## Arabidopsis thaliana MTX1 Mitochondrial outer membrane import complex protein METAXIN [O64471]

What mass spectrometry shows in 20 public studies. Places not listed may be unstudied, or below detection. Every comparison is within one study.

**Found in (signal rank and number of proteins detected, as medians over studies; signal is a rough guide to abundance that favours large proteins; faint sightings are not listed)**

* mature pollen: rank 500 of 3700 (1 study)
* leaf trichomes: rank 650 of 940 (1 study)
* cell suspension culture: rank 1600 of 4800 (1 study)
* seed: rank 2200 of 7800 (1 study)
* root: rank 2400 of 5700 (6 studies, 1100 to 4700)
* whole plant: rank 3300 of 10000 (1 study)
* cultured cells: rank 2300 of 5100 (2 studies, 2100 to 2500)
* leaf: rank 1900 of 3000 (2 studies, 990 to 2800)
* seedling: rank 2600 of 4300 (3 studies, 2100 to 2900)
* shoot: rank 3000 of 4400 (3 studies, 1700 to 4000)

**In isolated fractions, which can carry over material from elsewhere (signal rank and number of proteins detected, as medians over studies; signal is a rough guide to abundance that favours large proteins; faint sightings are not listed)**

* root, plasma membrane: rank 580 of 4800 (1 study)

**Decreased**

* phosphate vs phosphate-starved — Arabidopsis thaliana suspension cell cultures — 1.8-fold (n=4)
* phosphate vs phosphite — Arabidopsis thaliana suspension cell cultures — 1.6-fold (n=4)
* nitrogen starvation vs control with nitrogen, in atg7 knockout — Arabidopsis thaliana plants — 1.6-fold (n=4)

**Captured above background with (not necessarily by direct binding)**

* MTF BirA mitochondrial pull-down vs wild-type control pull-down — streptavidin pull-downs of mitochondria from Arabidopsis thaliana root cell cultures — 2.3-fold (n=3)
* mRACE pull-down of MTF-labelled mitochondria vs wild-type negative control, root cultures — mRACE affinity purifications from Arabidopsis thaliana root cultures — 2.2-fold (n=3)